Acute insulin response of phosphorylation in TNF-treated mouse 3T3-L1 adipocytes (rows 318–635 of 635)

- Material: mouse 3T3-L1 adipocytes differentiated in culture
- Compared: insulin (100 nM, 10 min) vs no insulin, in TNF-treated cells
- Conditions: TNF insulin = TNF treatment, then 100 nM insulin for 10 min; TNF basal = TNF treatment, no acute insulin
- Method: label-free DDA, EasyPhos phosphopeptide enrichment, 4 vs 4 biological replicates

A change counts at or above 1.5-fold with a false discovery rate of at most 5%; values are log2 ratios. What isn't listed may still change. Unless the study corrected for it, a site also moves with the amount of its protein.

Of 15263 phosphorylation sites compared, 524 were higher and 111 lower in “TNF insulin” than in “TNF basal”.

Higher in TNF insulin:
- Znf609 S413 [Q8BZ47]  +2.3
- Zmiz2 S395 [Q8CIE2]  +2.3
- Egfr T695 [Q01279]  +2.3
- Sema4b S816 [Q62179]  +2.3
- Ccm2 S402 [Q8K2Y9]  +2.3
- Deptor S267 [Q570Y9]  +2.3
- Specc1 T357 [Q5SXY1]  +2.3
- Asxl2 S590 [Q8BZ32]  +2.3
- Dab2ip S995 [Q3UHC7]  +2.3
- Sash1 S487 [P59808]  +2.3
- Map1a T2182 [Q9QYR6]  +2.3
- Chd2 S1727 [E9PZM4]  +2.3
- Bcas3 S869 [Q8CCN5]  +2.3
- Rps6ka4 S771 [Q9Z2B9]  +2.2
- Sgta S307 [Q8BJU0]  +2.2
- Fkbp15 S346 [Q6P9Q6]  +2.2
- Ehd2 S484 [Q8BH64]  +2.2
- U2surp S244 [Q6NV83]  +2.2
- Ahnak S4890 [E9Q616]  +2.2
- Mtx3 S311 [D3YTP3]  +2.2
- Ndrg1 S326 [Q62433]  +2.2
- Ttyh2 Y509 [Q3TH73]  +2.2
- Akt2 S458 [Q60823]  +2.2
- Cep170 S1150 [Q6A065]  +2.2
- Pum1 S209 [Q80U78]  +2.2
- Haus7 S170 [Q8BKT8]  +2.2
- Gigyf1 S28 [Q99MR1]  +2.2
- Psmf1 S189 [Q8BHL8]  +2.2
- Plekhg3 S1129 [Q4VAC9]  +2.2
- Dr1 S105 [Q91WV0]  +2.2
- Rps6ka3 T365 [P18654]  +2.2
- Gigyf1 S24 [Q99MR1]  +2.2
- Eif4ebp1 S64 [Q60876]  +2.2
- Prkaa1 T368 [Q5EG47]  +2.2
- Gab2 S142 [Q9Z1S8]  +2.2
- Gripap1 S620 [Q8VD04]  +2.2
- Add3 S423 [Q9QYB5]  +2.2
- Gorasp2 S418 [Q99JX3]  +2.2
- Timm50 S341 [Q9D880]  +2.2
- Gab2 S211 [Q9Z1S8]  +2.2
- Raf1 T641 [Q99N57]  +2.2
- Sos1 T1249 and/or S1251 [Q62245]  +2.2
- Ttyh2 Y517 [Q3TH73]  +2.2
- Tnrc6b S1193 [Q8BKI2]  +2.2
- Trafd1 S450 [Q3UDK1]  +2.2
- Eif4ebp1 S2 [Q60876]  +2.2
- Zzef1 S1464 [Q5SSH7]  +2.2
- Ttyh2 T516 [Q3TH73]  +2.1
- Tom1 S376 [O88746]  +2.1
- Ppp6r1 S739 [Q7TSI3]  +2.1
- Tsc22d4 S271 [Q9EQN3]  +2.1
- Pdzd8 S973 [B9EJ80]  +2.1
- Trim28 S489 [Q62318]  +2.1
- Washc2 S832 [Q6PGL7]  +2.1
- Ahnak S42 [E9Q616]  +2.1
- Ppp1r12a S507 [Q9DBR7]  +2.1
- Pdzd8 S968 [B9EJ80]  +2.1
- Vim S39 [P20152]  +2.1
- Fam13a S287 [Q8BGI4]  +2.1
- Pde4d S113 [Q01063]  +2.1
- Zfp619 S313 [G3X9T2]  +2.1
- Itsn1 S315 [Q9Z0R4]  +2.1
- Ahnak S332 [E9Q616]  +2.1
- Irs2 S385 [P81122]  +2.0
- Cbll1 S201 [Q9JIY2]  +2.0
- Fam13a S322 [Q8BGI4]  +2.0
- Prag1 S722 [Q571I4]  +2.0
- Tnks1bp1 T131 [P58871]  +2.0
- Rtkn S520 [Q8C6B2]  +2.0
- Washc2 T833 [Q6PGL7]  +2.0
- Wdr91 S257 [Q7TMQ7]  +2.0
- Mical3 S685 [Q8CJ19]  +2.0
- Farp1 S875 [F8VPU2]  +2.0
- Fam120c S436 [Q8C3F2]  +2.0
- Tns1 S604 [E9Q0S6]  +2.0
- Gigyf2 S26 [Q6Y7W8]  +2.0
- Znrf2 S18 [Q71FD5]  +2.0
- Lpin1 S293 and/or T298 [Q91ZP3]  +2.0
- Hdgfl2 S454 [Q3UMU9]  +2.0
- Palld T1397 [Q9ET54]  +2.0
- Gigyf2 S30 [Q6Y7W8]  +1.9
- Mdm2 S163 [P23804]  +1.9
- Epb41l1 S540 [Q9Z2H5]  +1.9
- Pdlim5 S137 [Q8CI51]  +1.9
- Ranbp3 T165 [Q9CT10]  +1.9
- Tns2 S1003 [Q8CGB6]  +1.9
- Ccdc88a S1417 [Q5SNZ0]  +1.9
- Mtor S2478 [Q9JLN9]  +1.9
- Zc3hav1 S350 [Q3UPF5]  +1.8
- Tbc1d15 S662 [Q9CXF4]  +1.8
- Abi1 S231 [Q8CBW3]  +1.8
- Sh3d19 S274 [Q91X43]  +1.8
- Irs2 S587 [P81122]  +1.8
- Lyst S195 [P97412]  +1.8
- Arhgap5 S968 [P97393]  +1.8
- Bcl9l S951 [Q67FY2]  +1.8
- Bcl9l T954 [Q67FY2]  +1.8
- Mtor S2481 [Q9JLN9]  +1.8
- Camsap2 S836 [Q8C1B1]  +1.8
- Irs1 S526 [P35569]  +1.8
- Mideas T696 [E9Q2I4]  +1.8
- Tfeb S331 [Q9R210]  +1.8
- Relb S552 [Q04863]  +1.8
- Cep170b S653 [Q80U49]  +1.8
- Tank S380 [P70347]  +1.8
- Bnip3l S165 [Q9Z2F7]  +1.8
- Matr3 S188 [Q8K310]  +1.8
- Rad23b S160 [P54728]  +1.7
- Frs2 S503 [Q8C180]  +1.7
- Cobll1 S770 [Q3UMF0]  +1.7
- Taf15 S373 [Q8BQ46]  +1.7
- Bbx S159 [Q8VBW5]  +1.7
- Slmap S148 [Q3URD3]  +1.7
- Tra2a S237 [Q6PFR5]  +1.7
- Psma5 S16 [Q9Z2U1]  +1.7
- Ndel1 S215 and/or T219 [Q9ERR1]  +1.7
- Afg2a S244 [Q3UMC0]  +1.7
- Pcm1 S384 [Q9R0L6]  +1.7
- Plekhg3 S76 [Q4VAC9]  +1.7
- Dnajc2 S49 [P54103]  +1.7
- Mideas T647 and/or S653 [E9Q2I4]  +1.7
- Fchsd2 S681 [Q3USJ8]  +1.6
- Prr14 S135 [Q7TPN9]  +1.6
- Wdr33 S999 [Q8K4P0]  +1.6
- Camsap1 S1069 [A2AHC3]  +1.6
- Cast S518 [P51125]  +1.6
- Mideas S693 [E9Q2I4]  +1.6
- Dock5 S1832 [B2RY04]  +1.6
- Cep170b S1166 [Q80U49]  +1.6
- Ahdc1 S1498 and/or T1502 [Q6PAL7]  +1.6
- Pi4k2a S51 [Q2TBE6]  +1.6
- Cnbp S49 [P53996]  +1.6
- Morc3 S563 [F7BJB9]  +1.6
- Ccar2 S124 [Q8VDP4]  +1.6
- Ahnak S211 [E9Q616]  +1.6
- Trappc12 S338 [Q8K2L8]  +1.6
- Rreb1 S175 [Q3UH06]  +1.6
- Rps6ka1 S352 [P18653]  +1.6
- Vps26b T325 [Q8C0E2]  +1.6
- Ppp1r35 S46 [Q9D8C8]  +1.6
- Mycbp2 S2943 [Q7TPH6]  +1.6
- Irs1 S522 [P35569]  +1.6
- Fam193a S648 [Q8CGI1]  +1.6
- Ubap2l S436 [Q80X50]  +1.6
- Sympk S494 [Q80X82]  +1.6
- Ppp2r5a S38 [Q6PD03]  +1.6
- Parg S297 [O88622]  +1.6
- Rps6kb1 S447 [Q8BSK8]  +1.5
- Cast S303 [P51125]  +1.5
- Irs2 S819 [P81122]  +1.5
- Snx2 T107 [Q9CWK8]  +1.5
- Rptor S863 [Q8K4Q0]  +1.5
- Taf9 S149 [Q8VI33]  +1.5
- Cbx5 S93 [Q61686]  +1.5
- Fam83h S1128 [Q148V8]  +1.5
- Nup50 S234 [Q9JIH2]  +1.5
- Map3k1 S150 and/or S155 [P53349]  +1.5
- Irs1 T441 [P35569]  +1.5
- Irs1 T448 [P35569]  +1.5
- Adat1 S191 [Q9JHI2]  +1.5
- Itsn1 T970 [Q9Z0R4]  +1.5
- Irs1 S1096 [P35569]  +1.5
- Ahnak S257 [E9Q616]  +1.5
- Nop2 S59 [Q922K7]  +1.5
- Dop1b S1167 [Q3UHQ6]  +1.5
- Cgnl1 S252 [Q6AW69]  +1.5
- Dbnl S291 [Q62418]  +1.5
- Sh3pxd2a S721 [O89032]  +1.5
- Cobll1 S521 [Q3UMF0]  +1.5
- Prrc2b S415 [Q7TPM1]  +1.5
- Nop56 S554 [Q9D6Z1]  +1.5
- Larp1b S164 [F6U5V1]  +1.5
- Mideas S456 [E9Q2I4]  +1.4
- Zfp395 S444 [E9Q5N9]  +1.4
- Pds5b S1176 [Q4VA53]  +1.4
- Larp1 T765 [Q6ZQ58]  +1.4
- Gatad2b S335 [Q8VHR5]  +1.4
- Zc3hav1 S273 [Q3UPF5]  +1.4
- Vamp3 S48 [P63024]  +1.4
- Tpd52l2 S12 [Q9CYZ2]  +1.4
- Wnk4 S676 [Q80UE6]  +1.4
- Nrip1 S808 [Q8CBD1]  +1.4
- Pwwp2b S210 [E9Q9M8]  +1.4
- Zfp36l2 S147 [P23949]  +1.4
- Morc2a S737 and/or S741 [Q69ZX6]  +1.4
- Carhsp1 S53 [Q9CR86]  +1.4
- Nbea S2405 [Q9EPN1]  +1.4
- Irs2 S303 [P81122]  +1.4
- Nup153 S822 [E9Q3G8]  +1.4
- Bcl9 S104 [Q9D219]  +1.4
- Bad S112 [Q61337]  +1.4
- Wasf2 S307 [Q8BH43]  +1.3
- Irs2 S573 [P81122]  +1.3
- Trip11 S1961 [E9Q512]  +1.3
- Rilpl1 S13 [Q9JJC6]  +1.3
- Irs1 S3 [P35569]  +1.3
- Phactr4 T146 and/or S148 and/or S152 [Q501J7]  +1.3
- Phf3 S660 [B2RQG2]  +1.3
- Map4k4 S646 [P97820]  +1.3
- Phldb1 S431 [Q6PDH0]  +1.3
- Reps1 S708 [O54916]  +1.3
- Pdap1 S176 [Q3UHX2]  +1.3
- Mitf S414 [Q08874]  +1.3
- Jpt2 S30 [Q6PGH2]  +1.3
- Rbbp6 S1625 [P97868]  +1.3
- Zfp395 T256 [E9Q5N9]  +1.3
- Kank1 S325 [E9Q238]  +1.3
- Golga4 S41 [Q91VW5]  +1.3
- Ulk1 S622 [O70405]  +1.3
- Sphk2 S379 [Q9JIA7]  +1.3
- Braf S135 [P28028]  +1.3
- Stat1 S727 [P42225]  +1.3
- Pxn S83 [Q8VI36]  +1.3
- Sorbs1 S1201 [Q62417]  +1.3
- Leng1 S59 [Q9DB98]  +1.3
- Asap1 S858 [Q9QWY8]  +1.3
- Kif5b S945 [Q61768]  +1.3
- Asap1 S854 [Q9QWY8]  +1.2
- Gapdh T182 [P16858]  +1.2
- Ahnak2 S346 [Q3URZ6]  +1.2
- Zc3h12a S454 [Q5D1E7]  +1.2
- Dab2ip S702 [Q3UHC7]  +1.2
- Pds5a S1300 [Q6A026]  +1.2
- Etv6 T165 [P97360]  +1.2
- Senp7 S12 [Q8BUH8]  +1.2
- Nfatc3 T343 [P97305]  +1.2
- Add1 S12 [Q9QYC0]  +1.2
- Ndrg1 S330 [Q62433]  +1.2
- Erbin S1171 [Q80TH2]  +1.2
- Irs2 S604 [P81122]  +1.2
- Larp1 T762 [Q6ZQ58]  +1.2
- Tjp2 S147 [Q9Z0U1]  +1.1
- Anks1a S903 [P59672]  +1.1
- Eif4ebp2 S65 [P70445]  +1.1
- Zfyve16 S884 [Q80U44]  +1.1
- Stmn1 S16 [P54227]  +1.1
- Nfatc4 S311 [Q8K120]  +1.1
- Tcf12 S583 [Q61286]  +1.1
- Parp4 S1683 [E9PYK3]  +1.1
- Prag1 S131 [Q571I4]  +1.1
- Depdc5 S579 [P61460]  +1.1
- Matr3 S195 [Q8K310]  +1.1
- Palld S901 [Q9ET54]  +1.1
- Sipa1l2 S1461 [Q80TE4]  +1.1
- Mia2 S1271 [Q91ZV0]  +1.1
- Nelfe S51 [P19426]  +1.1
- Dab2ip S747 [Q3UHC7]  +1.1
- Ncor1 S2348 [Q60974]  +1.1
- Stx7 S129 [O70439]  +1.1
- Caskin2 S471 [Q8VHK1]  +1.1
- Rtkn S106 [Q8C6B2]  +1.1
- Lpl T180 [P11152]  +1.1
- Trip10 S351 [Q8CJ53]  +1.1
- Dab2 S401 [P98078]  +1.1
- Unk S385 [Q8BL48]  +1.1
- Rxra S22 [P28700]  +1.0
- Mff S131 [Q6PCP5]  +1.0
- Nadk S46 [P58058]  +1.0
- Mocs2 S23 [Q9Z223]  +1.0
- Tns2 S835 [Q8CGB6]  +1.0
- Eif4g1 S352 [Q6NZJ6]  +1.0
- Irf3 S171 [P70671]  +1.0
- Znf318 S557 [Q99PP2]  +1.0
- Fhod1 S502 [Q6P9Q4]  +1.0
- Aup1 S290 [P70295]  +1.0
- Hspa4 T540 [Q61316]  +1.0
- Tmcc3 S15 [Q8R310]  +1.0
- Kmt2d S2231 [Q6PDK2]  +1.0
- Mpp1 S57 [P70290]  +1.0
- Pdap1 S178 [Q3UHX2]  +1.0
- Foxp4 S296 [Q9DBY0]  +1.0
- Fchsd2 Y667 [Q3USJ8]  +0.9
- Sowahc S391 [Q8C0J6]  +0.9
- Ahnak S178 [E9Q616]  +0.9
- Adam17 T735 [Q9Z0F8]  +0.9
- Trim28 S473 [Q62318]  +0.9
- Brd8 T264 and/or S268 [Q8R3B7]  +0.9
- Lats1 S463 [Q8BYR2]  +0.9
- Stk3 S391 [Q9JI10]  +0.9
- Ccdc88a S1588 [Q5SNZ0]  +0.9
- Lpin1 Y102 [Q91ZP3]  +0.9
- Ahnak T4342 [E9Q616]  +0.9
- Map1a S1159 [Q9QYR6]  +0.9
- Slx9 S38 [P58468]  +0.9
- Ncbp1 T21 [Q3UYV9]  +0.9
- Rbm33 S1032 [Q9CXK9]  +0.9
- Ppp6r1 S745 [Q7TSI3]  +0.9
- Dmtn S87 [Q9WV69]  +0.9
- Phc3 S840 [Q8CHP6]  +0.9
- Huwe1 S3922 and/or T3927 [Q7TMY8]  +0.9
- Map1a T1162 [Q9QYR6]  +0.9
- Lrrc47 S430 [Q505F5]  +0.9
- Crtc2 S623 [Q3U182]  +0.9
- Cwc22 S829 [Q8C5N3]  +0.9
- Ahnak S4789 [E9Q616]  +0.9
- Champ1 S532 [Q8K327]  +0.9
- Kmt2d S2299 [Q6PDK2]  +0.9
- Sh3pxd2a S546 [O89032]  +0.9
- Psma1 S247 [Q9R1P4]  +0.8
- Znrf2 S75 [Q71FD5]  +0.8
- Rnf113a1 S6 [Q8R3P8]  +0.8
- Zbed3 S201 [Q9D0L1]  +0.8
- Mier1 S487 [Q5UAK0]  +0.8
- Ankrd17 S2043 [Q99NH0]  +0.8
- Arhgef12 S1176 [Q8R4H2]  +0.8
- Add1 T610 [Q9QYC0]  +0.8
- Hexim1 S52 [Q8R409]  +0.8
- Lgalsl S25 [Q8VED9]  +0.8
- Ndrg3 S361 [Q9QYF9]  +0.8
- Atg2b S496 [Q80XK6]  +0.7
- Plekhg3 S1291 [Q4VAC9]  +0.7
- Spag9 T217 [Q58A65]  +0.7
- Gorasp2 T225 [Q99JX3]  +0.7
- Gorasp2 T222 [Q99JX3]  +0.7
- Nup98 T670 [Q6PFD9]  +0.7
- Rai14 S914 [Q9EP71]  +0.7
- Ldb3 S179 [Q9JKS4]  +0.6
- Frmd4a S696 [Q8BIE6]  +0.6